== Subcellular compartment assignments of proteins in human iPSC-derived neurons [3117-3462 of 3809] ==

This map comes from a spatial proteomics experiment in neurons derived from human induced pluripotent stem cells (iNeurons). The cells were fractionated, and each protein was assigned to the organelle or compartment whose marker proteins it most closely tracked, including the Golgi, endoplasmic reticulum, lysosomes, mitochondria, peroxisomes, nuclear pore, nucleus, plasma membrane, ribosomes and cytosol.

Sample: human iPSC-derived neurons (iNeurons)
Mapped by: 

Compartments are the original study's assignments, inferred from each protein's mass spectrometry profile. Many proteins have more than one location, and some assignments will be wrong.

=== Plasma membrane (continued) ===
FAM171B (Protein FAM171B): UniProt gives cytoplasmic granule and membrane; FAM234A (Protein FAM234A); FARP1 (FERM, ARH/RhoGEF and pleckstrin domain protein 1); FASTKD1 (FAST kinase domain-containing protein 1, mitochondrial): UniProt gives mitochondrion; FAT1 (Protocadherin Fat 1); FAT3 (Protocadherin Fat 3); FBXL20 (F-box/LRR-repeat protein 20): UniProt gives cytoplasm; FBXO41 (F-box only protein 41); FER (Tyrosine-protein kinase Fer); FGD5 (FYVE, RhoGEF and PH domain-containing protein 5): UniProt gives cytoplasm and cytoskeleton; FLOT1 (Flotillin-1); FLOT2 (Flotillin-2); FLRT2 (Leucine-rich repeat transmembrane protein FLRT2); FLRT3 (Leucine-rich repeat transmembrane protein FLRT3); FLVCR1 (Choline/ethanolamine transporter FLVCR1); FNDC10 (Fibronectin type III domain-containing protein 10); FRAS1 (Extracellular matrix organizing protein FRAS1); FXYD6 (FXYD domain-containing ion transport regulator 6); FYN (Tyrosine-protein kinase Fyn).
FZD3 (Frizzled-3); GABBR2 (Gamma-aminobutyric acid type B receptor subunit 2); GABRA3 (Gamma-aminobutyric acid receptor subunit alpha-3); GABRB3 (Gamma-aminobutyric acid receptor subunit beta-3); GAS7 (Growth arrest-specific protein 7): UniProt gives cytoplasm; GFOD1 (Glucose-fructose oxidoreductase domain-containing protein 1); GFRA2 (GDNF family receptor alpha-2); GLIPR2 (Golgi-associated plant pathogenesis-related protein 1): UniProt gives Golgi; GNA11 (Guanine nucleotide-binding protein subunit alpha-11); GNA12 (Guanine nucleotide-binding protein subunit alpha-12); GNA13 (Guanine nucleotide-binding protein subunit alpha-13); GNAI1 (Guanine nucleotide-binding protein G(i) subunit alpha-1); GNAI3 (Guanine nucleotide-binding protein G(i) subunit alpha-3); GNAQ (Guanine nucleotide-binding protein G(q) subunit alpha); GNAS (Guanine nucleotide-binding protein G(s) subunit alpha isoforms XLas); GNAT3 (Guanine nucleotide-binding protein G(t) subunit alpha-3): UniProt gives cytoplasm; GNAZ (Guanine nucleotide-binding protein G(z) subunit alpha); GNB2 (Guanine nucleotide-binding protein G(I)/G(S)/G(T) subunit beta-2); GNB4 (Guanine nucleotide-binding protein subunit beta-4).
GNG12 (Guanine nucleotide-binding protein G(I)/G(S)/G(O) subunit gamma-12); GNG2 (Guanine nucleotide-binding protein G(I)/G(S)/G(O) subunit gamma-2); GNG3 (Guanine nucleotide-binding protein G(I)/G(S)/G(O) subunit gamma-3); GNG4 (Guanine nucleotide-binding protein G(I)/G(S)/G(O) subunit gamma-4); GNG8 (Guanine nucleotide-binding protein G(I)/G(S)/G(O) subunit gamma-8); GOLGA7B (Golgin subfamily A member 7B); GPC6 (Glypican-6); GPM6A (Neuronal membrane glycoprotein M6-a); GPM6B (Neuronal membrane glycoprotein M6-b); GPRIN1 (G protein-regulated inducer of neurite outgrowth 1); GPRIN3 (G protein-regulated inducer of neurite outgrowth 3); GRIA3 (Glutamate receptor 3); GRID1 (Glutamate receptor ionotropic, delta-1); GRIK3 (Glutamate receptor ionotropic, kainate 3); GRK3 (G protein-coupled receptor kinase 3): UniProt gives postsynapse and presynapse; GRK5 (G protein-coupled receptor kinase 5); GRK6 (G protein-coupled receptor kinase 6); GRM2 (Metabotropic glutamate receptor 2); GRM7 (Metabotropic glutamate receptor 7).
GSK3B (Glycogen synthase kinase-3 beta); GUCY1A2 (Guanylate cyclase soluble subunit alpha-2): UniProt gives cytoplasm; GYS1 (Glycogen [starch] synthase, muscle); HCN1 (Potassium/sodium hyperpolarization-activated cyclic nucleotide-gated channel 1); HCN3 (Potassium/sodium hyperpolarization-activated cyclic nucleotide-gated channel 3); HCN4 (Potassium/sodium hyperpolarization-activated cyclic nucleotide-gated channel 4); HMGCLL1 (3-hydroxy-3-methylglutaryl-CoA lyase, cytoplasmic): UniProt gives cytoplasm and cytosol; HRAS (GTPase HRas); HSP90AB4P (Putative heat shock protein HSP 90-beta 4): UniProt gives cytoplasm; HSPA12A (Heat shock 70 kDa protein 12A): UniProt gives cytoplasm and nucleus; HYCC1 (Hyccin); HYCC2 (Hyccin 2); IFNGR1 (Interferon gamma receptor 1); IGDCC3 (Immunoglobulin superfamily DCC subclass member 3); IGDCC4 (Immunoglobulin superfamily DCC subclass member 4); IGF1R (Insulin-like growth factor 1 receptor); IGLON5 (IgLON family member 5); IGSF21 (Immunoglobulin superfamily member 21); IGSF3 (Immunoglobulin superfamily member 3).
IGSF9B (Protein turtle homolog B); INPP5A (Inositol polyphosphate-5-phosphatase A); INSR (Insulin receptor); ISLR2 (Immunoglobulin superfamily containing leucine-rich repeat protein 2); ITGA3 (Integrin alpha-3); ITGA6 (Integrin alpha-6); ITM2C (Integral membrane protein 2C); ITSN2 (Intersectin-2): UniProt gives cytoplasm; JAK1 (Tyrosine-protein kinase JAK1): UniProt gives endomembrane system; JAK2 (Tyrosine-protein kinase JAK2): UniProt gives endomembrane system and cytoplasm; JAM3 (Junctional adhesion molecule C); JUP (Junction plakoglobin); KCNA2 (Potassium voltage-gated channel subfamily A member 2); KCNB1 (Potassium voltage-gated channel subfamily B member 1); KCNB2 (Potassium voltage-gated channel subfamily B member 2); KCND2 (A-type voltage-gated potassium channel KCND2); KCNH2 (Voltage-gated inwardly rectifying potassium channel KCNH2); KCNH7 (Voltage-gated inwardly rectifying potassium channel KCNH7); KCNIP1 (A-type potassium channel modulatory protein KCNIP1).
KCTD16 (BTB/POZ domain-containing protein KCTD16); KIAA1549 (UPF0606 protein KIAA1549); KIDINS220 (Kinase D-interacting substrate of 220 kDa); KIRREL3 (Kin of IRRE-like protein 3); KRT18 (Keratin, type I cytoskeletal 18): UniProt gives nucleus and cytoplasm; KRT19 (Keratin, type I cytoskeletal 19); KRT222 (Keratin-like protein KRT222); L1CAM (Neural cell adhesion molecule L1); LANCL2 (LanC-like protein 2); LDLR (Low-density lipoprotein receptor); LIFR (Leukemia inhibitory factor receptor); LIMA1 (LIM domain and actin-binding protein 1); LIN7A (Protein lin-7 homolog A); LIN7B (Protein lin-7 homolog B); LIN7C (Protein lin-7 homolog C); LINGO1 (Leucine-rich repeat and immunoglobulin-like domain-containing nogo receptor-interacting protein 1); LIX1L (LIX1-like protein); LLGL1 (Lethal(2) giant larvae protein homolog 1): UniProt gives early endosome membrane and Golgi; LMTK2 (Serine/threonine-protein kinase LMTK2).
LPAR2 (Lysophosphatidic acid receptor 2); LRFN1 (Leucine-rich repeat and fibronectin type III domain-containing protein 1); LRFN3 (Leucine-rich repeat and fibronectin type-III domain-containing protein 3); LRFN5 (Leucine-rich repeat and fibronectin type-III domain-containing protein 5); LRP1B (Low-density lipoprotein receptor-related protein 1B); LRRC24 (Leucine-rich repeat-containing protein 24); LRRC4B (Leucine-rich repeat-containing protein 4B); LRRC4C (Leucine-rich repeat-containing protein 4C); LRRC57 (Leucine-rich repeat-containing protein 57); LRRC8A (Volume-regulated anion channel subunit LRRC8A); LRRC8C (Volume-regulated anion channel subunit LRRC8C); LRRC8D (Volume-regulated anion channel subunit LRRC8D); LRRN3 (Leucine-rich repeat neuronal protein 3); LRRTM4 (Leucine-rich repeat transmembrane neuronal protein 4); LSAMP (Limbic system-associated membrane protein); LY6H (Lymphocyte antigen 6H); MAGI3 (Membrane-associated guanylate kinase, WW and PDZ domain-containing protein 3); MAP1LC3B2 (Microtubule-associated protein 1 light chain 3 beta 2): UniProt gives cytoplasmic vesicle and autophagosome membrane; MAP1S (Microtubule-associated protein 1S): UniProt gives nucleus and cytoplasm.
MAP4K4 (non-specific serine/threonine protein kinase); MAP6 (Microtubule-associated protein 6): UniProt gives cytoplasm and cytoskeleton; MBLAC2 (Acyl-coenzyme A thioesterase MBLAC2); MCAM (Cell surface glycoprotein MUC18); MCF2L (Guanine nucleotide exchange factor DBS); MDGA1 (MAM domain-containing glycosylphosphatidylinositol anchor protein 1); MDGA2 (MAM domain-containing glycosylphosphatidylinositol anchor protein 2); MELTF (Melanotransferrin); MIB1 (E3 ubiquitin-protein ligase MIB1); MINAR1 (Membrane integral NOTCH2 associated receptor 1); MMP15 (Matrix metalloproteinase-15); MPP1 (55 kDa erythrocyte membrane protein); MPP3 (MAGUK p55 subfamily member 3); MPP7 (MAGUK p55 subfamily member 7); MPRIP (Myosin phosphatase Rho-interacting protein); MPZL1 (Myelin protein zero-like protein 1); MRAS (Ras-related protein M-Ras); MSN (Moesin); MTHFD1 (C-1-tetrahydrofolate synthase, cytoplasmic): UniProt gives cytoplasm.
MTUS1 (Microtubule-associated tumor suppressor 1); MYADM (Myeloid-associated differentiation marker); MYO1D (Unconventional myosin-Id): UniProt gives cytoplasm and perikaryon; NCAM2 (Neural cell adhesion molecule 2); NCKAP1 (Nck-associated protein 1); NECTIN1 (Nectin-1); NECTIN3 (Nectin-3); NEO1 (Neogenin); NFASC (Neurofascin); NHERF2 (Na(+)/H(+) exchange regulatory cofactor NHE-RF2); NLGN1 (Neuroligin-1); NLGN2 (Neuroligin-2); NLGN3 (Neuroligin-3); NLGN4X (Neuroligin-4, X-linked); NMNAT2 (Nicotinamide/nicotinic acid mononucleotide adenylyltransferase 2): UniProt gives Golgi and cytoplasmic vesicle membrane; NPTN (Neuroplastin); NPTX1 (Neuronal pentraxin-1); NRAS (GTPase NRas); NRP1 (Neuropilin-1).
NRXN2 (Neurexin-2); NSG1 (Neuronal vesicle trafficking-associated protein 1); NTRK1 (High affinity nerve growth factor receptor); NTRK3 (NT-3 growth factor receptor); NUMB (Protein numb homolog); OLFM1 (Noelin); OPCML (Opioid-binding protein/cell adhesion molecule); ORAI2 (Protein orai-2); OSBPL11 (Oxysterol-binding protein-related protein 11): UniProt gives late endosome membrane and Golgi; OSBPL9 (Oxysterol-binding protein-related protein 9): UniProt gives late endosome membrane and Golgi; P2RX3 (P2X purinoceptor 3); PACC1 (Proton-activated chloride channel); PACS1 (Phosphofurin acidic cluster sorting protein 1): UniProt gives Golgi; PAG1 (Phosphoprotein associated with glycosphingolipid-enriched microdomains 1); PAK4 (Serine/threonine-protein kinase PAK 4): UniProt gives cytoplasm; PALM (Paralemmin-1); PANX1 (Pannexin-1); PARVA (Alpha-parvin); PCDH1 (Protocadherin-1).
PCDH10 (Protocadherin-10); PCDH17 (Protocadherin-17); PCDH7 (Protocadherin 7); PCDH8 (Protocadherin-8); PCDH9 (Protocadherin-9); PCDHA2 (Protocadherin alpha-2); PCDHB10 (Protocadherin beta-10); PCDHB11 (Protocadherin beta-11); PCDHB14 (Protocadherin beta-14); PCDHB15 (Protocadherin beta-15); PCDHB16 (Protocadherin beta-16); PCDHB2 (Protocadherin beta-2); PCDHB5 (Protocadherin beta-5); PCDHGB4 (Protocadherin gamma-B4); PCLO (Protein piccolo): UniProt gives presynaptic active zone; PDE10A (cAMP and cAMP-inhibited cGMP 3',5'-cyclic phosphodiesterase 10A): UniProt gives cytoplasm and cytosol; PDE2A (cGMP-dependent 3',5'-cyclic phosphodiesterase); PDLIM1 (PDZ and LIM domain protein 1): UniProt gives cytoplasm and cytoskeleton; PDZD11 (PDZ domain-containing protein 11).
PI4KA (Phosphatidylinositol 4-kinase alpha); PIEZO2 (PIEZO2 variant 16); PIK3C2B (Phosphatidylinositol 4-phosphate 3-kinase C2 domain-containing subunit beta); PIP4K2B (Phosphatidylinositol 5-phosphate 4-kinase type-2 beta); PIP5K1C (Phosphatidylinositol-4-phosphate 5-kinase type 1 gamma); PIP5KL1 (Phosphatidylinositol 4-phosphate 5-kinase-like protein 1): UniProt gives cytoplasm and membrane; PLCB3 (1-phosphatidylinositol 4,5-bisphosphate phosphodiesterase beta-3): UniProt gives cytoplasm and membrane; PLCB4 (1-phosphatidylinositol 4,5-bisphosphate phosphodiesterase); PLCL2 (Inactive phospholipase C-like protein 2): UniProt gives cytoplasm; PLEKHA1 (Pleckstrin homology domain-containing family A member 1); PLEKHA5 (Pleckstrin homology domain-containing family A member 5): UniProt gives cytoplasm; PLEKHA6 (Pleckstrin homology domain containing A6); PLEKHO1 (Pleckstrin homology domain-containing family O member 1); PLPPR1 (Phospholipid phosphatase-related protein type 1); PLPPR3 (Phospholipid phosphatase-related protein type 3); PLSCR3 (Phospholipid scramblase 3): UniProt gives mitochondrion and nucleus; PLXDC2 (Plexin domain-containing protein 2); PLXNA1 (Plexin-A1); PLXNA2 (Plexin-A2).
PLXNA3 (Plexin-A3); PLXNA4 (Plexin-A4); PLXNB1 (Plexin-B1); PLXNB2 (Plexin-B2); PLXNC1 (Plexin-C1); PODXL (Podocalyxin); PPEF1 (Serine/threonine-protein phosphatase with EF-hands 1); PPFIA1 (PTPRF interacting protein alpha 1); PPFIA3 (Liprin-alpha-3): UniProt gives cytoplasm and cytoplasmic vesicle; PPP1CC (Serine/threonine-protein phosphatase PP1-gamma catalytic subunit): UniProt gives cytoplasm and nucleus; PPP1R16A (Protein phosphatase 1 regulatory subunit 16A); PPP1R16B (Protein phosphatase 1 regulatory inhibitor subunit 16B); PPP1R17 (Protein phosphatase 1 regulatory subunit 17); PRKG2 (cGMP-dependent protein kinase 2); PRNP (Major prion protein); PRR36 (Proline-rich protein 36); PRRT2 (Proline-rich transmembrane protein 2); PSD (PH and SEC7 domain-containing protein 1); PSD3 (PH and SEC7 domain-containing protein 3).
PTGFRN (Prostaglandin F2 receptor negative regulator): UniProt gives endoplasmic reticulum and Golgi; PTK7 (Inactive tyrosine-protein kinase 7); PTP4A1 (Protein tyrosine phosphatase type IVA 1); PTP4A3 (Protein tyrosine phosphatase type IVA 3); PTPRA (Receptor-type tyrosine-protein phosphatase alpha); PTPRD (Receptor-type tyrosine-protein phosphatase delta); PTPRE (Receptor-type tyrosine-protein phosphatase epsilon); PTPRF (Receptor-type tyrosine-protein phosphatase F); PTPRG (Receptor-type tyrosine-protein phosphatase gamma); PTPRO (Receptor-type tyrosine-protein phosphatase O); PTPRR (Receptor-type tyrosine-protein phosphatase R); PTPRS (Receptor-type tyrosine-protein phosphatase S); RAB23 (Ras-related protein Rab-23); RAB32 (Ras-related protein Rab-32): UniProt gives mitochondrion and cytoplasmic vesicle; RAB35 (Ras-related protein Rab-35); RAB40C (Ras-related protein Rab-40C); RAB8A (Ras-related protein Rab-8A); RAB8B (Ras-related protein Rab-8B); RAB9A (Ras-related protein Rab-9A).
RAC1 (Ras-related C3 botulinum toxin substrate 1); RALA (Ras-related protein Ral-A); RALB (Ras-related protein Ral-B); RALBP1 (RalA-binding protein 1); RAP1A (Ras-related protein Rap-1A); RAP2A (Ras-related protein Rap-2a): UniProt gives midbody and cell projection; RAP2B (Ras-related protein Rap-2b): UniProt gives recycling endosome membrane; RAP2C (Ras-related protein Rap-2c): UniProt gives cytoplasm and recycling endosome membrane; RAPGEF2 (Rap guanine nucleotide exchange factor 2); RAPGEF4 (Rap guanine nucleotide exchange factor 4): UniProt gives cytoplasm and membrane; RAPH1 (Ras association (RalGDS/AF-6) and pleckstrin homology domains 1); RASA3 (Ras GTPase-activating protein 3); RDX (Radixin); RFTN1 (Raftlin); RGMB (Repulsive guidance molecule B); RGS17 (Regulator of G-protein signaling 17); RGS19 (Regulator of G-protein signaling 19); RHOA (Transforming protein RhoA); RHOB (Rho-related GTP-binding protein RhoB).
RHOG (Rho-related GTP-binding protein RhoG); RHOQ (Rho-related GTP-binding protein RhoQ); RIMS4 (Regulating synaptic membrane exocytosis protein 4): UniProt gives synapse; RND2 (Rho-related GTP-binding protein RhoN): UniProt gives cytoplasmic vesicle and secretory vesicle; RND3 (Rho-related GTP-binding protein RhoE): UniProt gives Golgi; RNF11 (RING finger protein 11): UniProt gives early endosome and recycling endosome; RNF150 (RING finger protein 150); RNF152 (E3 ubiquitin-protein ligase RNF152): UniProt gives lysosome; RNF228 (RING finger protein 228); RNF25 (E3 ubiquitin-protein ligase RNF25): UniProt gives cytoplasm; ROBO2 (Roundabout guidance receptor 2); ROCK2 (Rho-associated protein kinase 2); ROR2 (Tyrosine-protein kinase transmembrane receptor ROR2); RP2 (Protein XRP2); RRAS (Ras-related protein R-Ras); RRAS2 (Ras-related protein R-Ras2); RSPRY1 (RING finger and SPRY domain-containing protein 1); RTN4R (Reticulon-4 receptor); RTN4RL1 (Reticulon-4 receptor-like 1).
RTN4RL2 (Reticulon-4 receptor-like 2); RUFY1 (RUN and FYVE domain-containing protein 1): UniProt gives early endosome membrane; RUNDC3A (RUN domain-containing protein 3A); SCN2A (Sodium channel protein type 2 subunit alpha); SCN2B (Sodium channel regulatory subunit beta-2); SCN3A (Sodium channel protein type 3 subunit alpha); SCN3B (Sodium channel regulatory subunit beta-3); SCN9A (Sodium channel protein type 9 subunit alpha); SCRIB (Protein scribble homolog); SDC1 (Syndecan-1); SDC2 (Syndecan-2); SDC3 (Syndecan-3); SEMA4C (Semaphorin-4C): UniProt gives postsynaptic density membrane and cytoplasmic vesicle; SEMA4D (Semaphorin-4D); SEMA4G (Semaphorin-4G); SEMA6A (Semaphorin-6A); SEMA7A (Semaphorin-7A); SEPTIN10 (Septin-10): UniProt gives cytoplasm and cytoskeleton; SEPTIN11 (Septin-11): UniProt gives cytoplasm and cytoskeleton.
SEPTIN2 (Septin-2): UniProt gives cytoplasm and cytoskeleton; SEPTIN5 (Septin-5): UniProt gives cytoplasm and cytoskeleton; SEPTIN8 (Septin-8): UniProt gives cytoplasm and cytoskeleton; SH3RF1 (E3 ubiquitin-protein ligase SH3RF1): UniProt gives cytoplasm and perinuclear region; SHB (SH2 domain-containing adapter protein B); SHISA7 (Protein shisa-7): UniProt gives postsynaptic density membrane; SHOC2 (Leucine-rich repeat protein SHOC-2): UniProt gives cytoplasm and nucleus; SIRPA (Tyrosine-protein phosphatase non-receptor type substrate 1); SLAIN2 (SLAIN motif-containing protein 2): UniProt gives cytoplasm and cytoskeleton; SLC12A6 (Solute carrier family 12 member 6); SLC12A7 (Solute carrier family 12 member 7); SLC16A1 (Monocarboxylate transporter 1); SLC16A14 (Monocarboxylate transporter 14); SLC16A2 (Monocarboxylate transporter 8); SLC16A7 (Monocarboxylate transporter 2); SLC19A1 (Reduced folate transporter); SLC1A1 (Excitatory amino acid transporter 3); SLC1A3 (Excitatory amino acid transporter 1); SLC1A4 (Neutral amino acid transporter A).
SLC1A5 (Neutral amino acid transporter B(0)); SLC1A6 (Excitatory amino acid transporter 4); SLC20A1 (Sodium-dependent phosphate transporter 1); SLC22A15 (Solute carrier family 22 member 15).